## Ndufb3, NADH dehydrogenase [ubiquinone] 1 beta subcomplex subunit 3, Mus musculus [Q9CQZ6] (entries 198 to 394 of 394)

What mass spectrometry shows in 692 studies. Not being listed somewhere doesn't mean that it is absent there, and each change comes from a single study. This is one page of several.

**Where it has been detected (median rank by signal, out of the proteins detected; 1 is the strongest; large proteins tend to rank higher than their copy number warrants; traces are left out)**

- spinal cord stem cell cultures — no. 2100 of 4900 (1 study)
- peritoneal exudate cells — no. 2100 of 4700 (1 study)
- anterior presomitic mesoderm — no. 2700 of 7500 (1 study)
- testis — no. 2400 of 5900 (7 studies, 1100 to 5300)
- naive CD4+ T cells — no. 1800 of 3500 (2 studies, 1800 to 1900)
- bone marrow monocytes — no. 2000 of 4100 (1 study)
- blood progenitor cells — no. 2900 of 8300 (1 study)
- hippocampal graft (Homo sapiens with Mus musculus) — no. 2800 of 7600 (1 study)
- rectus femoris muscle — no. 1700 of 2700 (1 study)
- fibroblasts — no. 2600 of 6400 (2 studies, 2000 to 3200)
- tenocytes — no. 2600 of 6200 (1 study)
- spleen B cells — no. 2500 of 5900 (2 studies, 2300 to 2800)
- bone marrow pro/pre-B cells — no. 2100 of 4200 (1 study)
- somites — no. 2900 of 7500 (1 study)
- blastocyst — no. 2200 of 4400 (3 studies, 1900 to 2400)
- aortic root — no. 1700 of 2400 (1 study)
- posterior presomitic mesoderm — no. 2900 of 7400 (1 study)
- bone marrow-derived dendritic cells — no. 1700 of 2600 (1 study)
- mIMCD3 cells — no. 2500 of 5400 (1 study)
- Th17 cells — no. 1900 of 3100 (1 study)
- skin fibroblasts — no. 2500 of 5400 (1 study)
- forearm bone — no. 2800 of 6400 (1 study)
- pelvis — no. 2800 of 6100 (1 study)
- B16 cells — no. 2600 of 5600 (1 study)
- bEnd.3 cells — no. 2600 of 5300 (2 studies, 2500 to 2700)
- preMegE bone marrow progenitors — no. 2300 of 4200 (1 study)
- primary myoblasts — no. 2600 of 5000 (2 studies, 1800 to 3400)
- full-grown oocytes — no. 2100 of 3400 (1 study)
- cortical thymic epithelial cells — no. 2000 of 2900 (1 study)
- glomerular endothelial cells — no. 2300 of 4000 (1 study)
- CGR8 cells — no. 2900 of 6000 (1 study)
- embryonic stem cells — no. 2600 of 5000 (18 studies, middle half 2200 to 3100)
- immortalized macrophages — no. 2700 of 4900 (1 study)
- blood basophils — no. 2300 of 3700 (1 study)
- T cells — no. 3200 of 6800 (2 studies, 2700 to 3600)
- cultured hippocampal neurons — no. 2600 of 4400 (1 study)
- lymph node T cells — no. 3200 of 7000 (1 study)
- calvaria — no. 2600 of 4600 (1 study)
- spermatocytes — no. 3300 of 7000 (1 study)
- Ba/F3 cells — no. 3000 of 5700 (1 study)
- bone marrow inflammatory monocytes — no. 3300 of 6700 (1 study)
- MEF cells — no. 2900 of 5100 (1 study)
- CLU177 cells — no. 2600 of 4100 (1 study)
- cytotoxic T cells — no. 3300 of 6600 (5 studies, 2800 to 4400)
- podocytes — no. 3000 of 5500 (2 studies, 2300 to 3700)
- LLC cells — no. 3100 of 5500 (1 study)
- LM3 cells — no. 3200 of 5800 (1 study)
- femur — no. 3400 of 6200 (1 study)
- iKras PDAC cells — no. 3200 of 5100 (1 study)
- B cells — no. 3700 of 6800 (2 studies, 2500 to 4900)
- NIH-3T3 cells — no. 3800 of 6800 (3 studies, 3200 to 4400)
- gastruloids — no. 3400 of 5000 (1 study)
- AML cells — no. 3600 of 5600 (1 study)
- lung fibroblasts — no. 4100 of 7100 (1 study)
- MutuDC cells — no. 4300 of 6400 (1 study)

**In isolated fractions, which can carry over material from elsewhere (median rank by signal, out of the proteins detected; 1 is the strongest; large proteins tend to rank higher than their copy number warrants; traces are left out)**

- brown adipocytes, mitochondria — no. 160 of 3200 (1 study)
- brain and spinal cord, myelin — no. 230 of 4400 (1 study)
- heart, mitochondria — no. 140 of 890 (15 studies, middle half 100 to 150)
- brown adipose tissue, mitochondria — no. 150 of 1100 (6 studies, 130 to 570)
- brain, mitochondria — no. 230 of 2500 (2 studies, 160 to 300)
- skeletal muscle, mitochondria — no. 140 of 800 (2 studies)
- heart, amyloid fibrils — no. 89 of 310 (1 study)
- cortical neuron soma, soma — no. 390 of 5800 (1 study)
- cerebral cortex, synaptosomes — no. 470 of 8100 (1 study)
- skeletal muscle, soluble fraction — no. 310 of 3100 (1 study)
- heart, membranes — no. 350 of 3800 (2 studies, 180 to 520)
- hippocampus, synaptosomes — no. 370 of 4000 (4 studies, 86 to 440)
- kidney, mitochondria — no. 250 of 1600 (1 study)
- striatum, synaptic membranes — no. 340 of 2700 (2 studies, 110 to 580)
- striatum, synaptic mitochondria — no. 220 of 1000 (1 study)
- kidney tubular epithelial cells, mitochondria — no. 280 of 1400 (1 study)
- hippocampus, autophagic vesicles — no. 330 of 1800 (1 study)
- bone marrow, membranes — no. 730 of 8500 (1 study)
- hippocampus, P2 membrane fraction — no. 440 of 2900 (1 study)
- C2C12 cells, nucleus — no. 660 of 5800 (1 study)
- inferior colliculus, synaptosome-enriched P2 fraction — no. 600 of 4700 (1 study)
- liver, membranes — no. 520 of 3500 (1 study)
- liver, mitochondria — no. 450 of 2300 (4 studies, 240 to 660)
- stem cells, chromatin — no. 620 of 4300 (1 study)
- neocortex, polysomes — no. 440 of 2000 (1 study)
- cortical neuron neurites, neurites — no. 680 of 4500 (1 study)
- GT1-7 cells, light organelle pellet — no. 610 of 3500 (1 study)
- brain, membranes — no. 630 of 3700 (2 studies, 490 to 770)
- prefrontal cortex, synaptic membranes — no. 600 of 3100 (1 study)
- synaptosomes — no. 540 of 2300 (2 studies, 420 to 660)
- retina photoreceptor segments, photoreceptor segments — no. 690 of 3000 (1 study)
- striatum, synaptosomes — no. 1100 of 7800 (1 study)
- frontal cortex, synaptosomes — no. 790 of 3100 (1 study)
- mesothelial cells, membranes — no. 1100 of 6000 (1 study)
- brain microvessels, microvascular fragments — no. 1400 of 9100 (1 study)
- heart, decellularized extracellular matrix — no. 770 of 2600 (1 study)
- brain, synaptoneurosomes — no. 1000 of 4300 (1 study)
- cerebral cortex, synaptoneurosomes — no. 1100 of 5500 (2 studies, 400 to 1900)
- cerebellum, synaptic membranes — no. 850 of 3000 (1 study)
- liver, cytoplasm — no. 1300 of 6600 (1 study)
- kidney, nuclear extract — no. 1500 of 7200 (1 study)
- retina, membranes — no. 1200 of 4200 (1 study)
- spinal cord, insoluble fraction — no. 1100 of 3800 (1 study)
- embryonic stem cells, nucleus — no. 1500 of 6700 (1 study)
- C2C12 cells, cytoplasm — no. 1600 of 6900 (1 study)
- gonadal white adipocytes, culture medium — no. 1700 of 6900 (1 study)
- small intestinal epithelial cells, membranes — no. 1700 of 6400 (1 study)
- cerebral cortex, cytosol — no. 2100 of 8200 (1 study)

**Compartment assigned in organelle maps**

- mitochondrion — kidney, liver, tibialis anterior muscle, E14TG2a cells

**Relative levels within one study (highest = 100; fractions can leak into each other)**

- heart mitochondria 100, brown adipose tissue mitochondria 41, kidney mitochondria 32, liver mitochondria 30
- right ventricle 100, left ventricle 44, right atrium 30, left atrium 28
- kidney 100, lung 77, thymus 29, spleen 21
- skeletal muscle 100, muscle-tendon junction 83, tendon 27
- BV-2 cells 100, microglia 68, cultured microglia 49
- heart 100, brain 35, skeletal muscle 30, kidney 27, down to spleen 6
- dorsal spinal cord 100, dorsal root ganglion 46, sciatic nerve 14, paw skin 4
- fractions of 4T1 cells: motile vesicles 100, blebbisomes 67, 2800 g pellet 63, large extracellular vesicles 14, down to small extracellular vesicles 1

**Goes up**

- Candida albicans infection (5 days) vs PBS injection — flow-sorted bone marrow neutrophils of adult mice — quantified only in C. albicans infected (n=3)
- 4 weeks vs 1 week of age — brain of C57BL/6J mice — 2.3× (n=9)
- Zbed6 knockout vs wild type — C2C12 mouse myoblast cells — 2.5×
- CD3/CD28 activation for 48 h vs non-stimulated, empty vector — primary CD4+ T cells from mice transduced with an empty vector — 1.5× (n=4)
- differentiated enterocyte-like state (Wnt inhibition with IWP-2) vs crypt-like state (Wnt stimulation with CHIR99021) — mini-gut organoids grown from mouse Lgr5+ intestinal stem cells in Matrigel — 1.7× (n=3)
- differentiated (Wnt inhibition, IWP-2) vs crypt-like (Wnt stimulation, CHIR99021) — mini-gut organoids grown in Matrigel from mouse Lgr5+ intestinal stem cells — 1.7× (n=3)
- 4 weeks vs 1 week of age — kidney of C57BL/6J mice — 3× (n=10)
- 4 weeks vs 1 week of age — liver of C57BL/6J mice — 1.5× (n=10)
- 24 h 2D culture of primary hepatocytes vs whole liver — primary hepatocytes isolated from liver of adult male C57BL/6NTac mice and 2D-cultured vs liver of adult male C57BL/6NTac mice — 2.2× (n=8)
- zygotene vs leptotene spermatocytes — sorted male germ cells from mouse testis — 1.9× (n=3)
- cold (5 °C) vs thermoneutral (30 °C), 3 weeks — subcutaneous white adipose tissue of male C57BL/6J mice — 3.8× (n=5)
- 5% protein vs 20% protein diet, both high-carbohydrate, wild type — white adipose tissue of mice — 1.9× (n=4)

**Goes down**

- Lactobacillus reuteri lysate vs untreated, day 8 of differentiation — 3T3-L1 adipocytes differentiated in culture — 1.8× (n=4)
- TLR9 ligand added vs none, in wild-type B cells stimulated with anti-IgM and anti-CD40 — splenic CD23+ B cells from mice, purified and stimulated in vitro — 1.3× (n=4)
- TLR9 ligand added vs none, in Rock1 knockout B cells stimulated with anti-IgM and anti-CD40 — splenic CD23+ B cells from mice, purified and stimulated in vitro — 1.4× (n=4)
- cold (6 °C) for 7 days vs thermoneutrality (30 °C) — crude mitochondrial fraction from brown adipose tissue of adult mice — 2.3× (n=3)
- germline Ucp1 knockout vs wild type — brown adipose tissue of adult mice — 2× (n=8)
- CD3/CD28 stimulation for 48 h vs not stimulated, Foxk1 knockout — CD8+ T cells from wild-type mice — 1.8× (n=4)
- Citrobacter rodentium infection (14 days) vs uninfected, in epithelial Dhps-deleted mice — isolated colonic epithelial cells of mice — 1.6× (n=3)
- wild-type C. rodentium-attached cells (6 dpi) vs uninfected — EpCAM+ colonic epithelial cells sorted from distal colon of C57BL/6 mice — 1.7× (n=3)
- CRM12 C. rodentium-attached cells (6 dpi) vs uninfected — EpCAM+ colonic epithelial cells sorted from distal colon of C57BL/6 mice — 1.5× (n=3)
- Usp30 knockout vs wild type, IL-2 maintained — in vitro activated cytotoxic T lymphocytes from mouse, maintained in IL-2 — 7.8× (n=4)
- Usp30 knockout vs wild type, both restimulated with anti-CD3 for 4.5 h — in vitro activated cytotoxic T lymphocytes from mouse, maintained in IL-2 — 5.5× (n=4)
- Usp30 knockout vs wild type, both restimulated with anti-CD3 for 4.5 h plus cycloheximide — in vitro activated cytotoxic T lymphocytes from mouse, maintained in IL-2 — 11× (n=4)
- 48 h of epiblast-like cell induction vs untreated — mouse embryonic stem cells (E14TG2a) differentiated towards epiblast-like cells — 2.4× (n=4)
- 72 h of epiblast-like cell induction vs untreated — mouse embryonic stem cells (E14TG2a) differentiated towards epiblast-like cells — 1.6× (n=4)
- Ssbp1 knockout vs control — ultrapure mitochondria isolated from hearts of 11-week-old mice — 4.4× (n=5)
- Ssbp1 knockout vs control — ultrapure mitochondria isolated from hearts of 17-week-old mice — 9.1× (n=5)
- heterozygous Chchd10 mutant knock-in vs wild type — heart tissue of mice — 2.7× (n=4)
- Oma1 knockout vs wild-type Oma1, both with cardiac Cox10 knockout — heart of young mice — 1.4× (n=5)
- Polrmt knockout vs control — Percoll-purified mitochondria from hearts of mice — 5.3× (n=9)
- Mterf4 knockout vs control — Percoll-purified mitochondria from hearts of mice — 16× (n=4)
- Lrpprc knockout vs control — Percoll-purified mitochondria from hearts of mice — 1.8× (n=3)
- Twnk knockout vs control — Percoll-purified mitochondria from hearts of mice — 2.7× (n=3)
- Lrpprc knockout vs control at 7 weeks of age — Percoll-purified mitochondria from hearts of mice — 2.4× (n=4)
- Barth syndrome model vs wild type, both given solvent — heart tissue of mice — 2× (n=3)
- Taz knockout vs wild type, both on regular chow — heart of mice fed regular chow or nicotinamide riboside chow — 2.6× (n=6)
- Rbm20 P635L knock-in vs wild type — NP-40 soluble fraction of left ventricles of 14-17 week old mice — 1.4× (n=6)
- Rbm20 R636Q knock-in vs wild type — NP-40 soluble fraction of left ventricles of 14-17 week old mice — 1.5× (n=6)
- cardiomyocyte Rhot1/2 knockout vs control, at 4 weeks of age — left ventricular heart tissue of mice with cardiomyocyte-selective Rhot1/2 deletion or controls — 1.6× (n=6)
- LPS (24 h) vs untreated, in wild type cells — immortalized adult-derived mouse microglial (IMG) cells — 1.7× (n=3)
- high-fat diet-induced obesity vs chow-fed control — inguinal white adipose tissue of adult male C57BL/6J mice — 2.8× (n=5)
- unilateral ureteral obstruction vs sham operation — kidney of adult mice — 3.6× (n=5)
- DEN-induced tumor vs saline-treated liver — mitochondria isolated from liver of adult C3H/HeJ mice — 1.5× (n=8)
- DEN-induced tumor vs nontumor tissue of DEN-treated mice — mitochondria isolated from liver of adult C3H/HeJ mice — 2× (n=9)
- CCl4 vs olive oil control — liver of male C57BL/6 mice — 1.3× (n=3)
- IMT vs vehicle, both on a chow diet — liver tissue of adult male C57BL/6N mice on a chow diet — 2.4× (n=3)
- IMT vs vehicle, both on a high-fat diet — liver tissue of adult male C57BL/6N mice on a high-fat diet — 2.6× (n=3)
- IMT vs vehicle, both on a chow diet — ultrapure mitochondria isolated from liver of adult male C57BL/6N mice on a chow diet — 2.3× (n=3)
- IMT vs vehicle, both on a high-fat diet — ultrapure mitochondria isolated from liver of adult male C57BL/6N mice on a high-fat diet — 2.8× (n=3)
- hepatocyte-specific Atg7 knockout vs control — cytoplasmic fraction of livers from 3-month-old C57BL/6 mice — 1.7×
- IgE and IL-33 vs untreated — cultured primary mouse mast cells — 1.6× (n=4)
- IL-4 and IL-33 vs untreated — cultured primary mouse mast cells — 2.1× (n=4)
- IgE, IL-4 and IL-33 vs untreated — cultured primary mouse mast cells — 1.7× (n=4)
- low arginine vs normal arginine medium, both with GCN2iB — mouse MBEC4 brain microvascular endothelial cells — 1.5× (n=3)
- Pkp2 conditional knockout vs control — right ventricle of mice — 1.8× (n=5)
- chronic hypoxia vs standard chow diet (normoxia) — right ventricle of adult mice — 1.9× (n=4)
- CAG-TFAM overexpression vs control — skeletal muscle of C57BL/6N mice — 4.5× (n=4)
- PolgA mtDNA mutator vs wild type, both sedentary — striatum of 30-week-old male mice — 1.4× (n=4)
- high-fat diet vs control diet — subcutaneous white adipose tissue of adult male C57BL/6 mice — 1.7× (n=6)
- high-fat diet in low responders vs control diet — subcutaneous white adipose tissue of adult male C57BL/6 mice — 1.8× (n=5)
- smooth muscle-specific LRP1 knockout vs wild type — superior mesenteric artery of 14-week-old mice — 1.5× (n=4)

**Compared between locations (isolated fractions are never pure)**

- MoVes vs small EVs — extracellular vesicles from mouse 4T1 breast cancer cells — 130× higher (n=3)
- MoVes vs large EVs — extracellular vesicles from mouse 4T1 breast cancer cells — 6.1× higher (n=3)
- abscess interface vs cortex, 10 days post infection — Mus musculus — 8.3× lower (n=2)
- FnBPA5-positive vs FnBPA5-negative regions — Salmonella-infected cecal mucosa of adult C57BL/6 mice, laser-capture microdissected, day 3 after infection — 6.9× lower (n=4)
- dorsal spinal cord vs dorsal root ganglia — Mus musculus — 2.2× higher (n=6)
- heart vs brown adipose tissue — Mus musculus mitochondria — 2.7× higher (n=5)
- kidney vs brain — Mus musculus — 1.5× higher (n=2)
- kidney vs liver, ZT4 — Mus musculus nuclear extract — 2.2× higher (n=3)
- kidney vs liver, ZT7 — Mus musculus nuclear extract — 3.1× higher (n=3)
- abscess vs cortex, 4 days post infection — Mus musculus — 2.3× lower (n=3)
- abscess vs cortex, 10 days post infection — Mus musculus — 6.4× lower (n=2)
- left atrium vs left ventricle — heart tissue of mice — 1.6× lower (n=3)
- liver vs heart — Mus musculus mitochondria — 3.4× lower (n=5)
- lung vs liver — Mus musculus membranes — 2.2× lower (n=3)
- lung vs liver, ZT7 — Mus musculus nuclear extract — 1.7× higher (n=3)
- lung vs liver, ZT10 — Mus musculus nuclear extract — 3.4× lower (n=3)
- nucleus vs cytosol — mouse neural stem cells — 2.2× higher (n=4)
- pDC vs cDC2 — Mus musculus — 2.9× higher (n=4)
- preCFU-E vs preMegE, both wild type — Mus musculus — 1.5× higher (n=3)
- outer nuclear layer vs photoreceptor segments, in control mice — Mus musculus — 12× lower (n=6)
- right atrium vs right ventricle — heart tissue of mice — 3.3× lower (n=3)
- tendon vs central muscle — soleus muscle of mice, dissected into parts — 3.8× lower (n=4)
- tendon vs muscle-tendon junction — soleus muscle of mice, dissected into parts — 3.3× lower (n=4)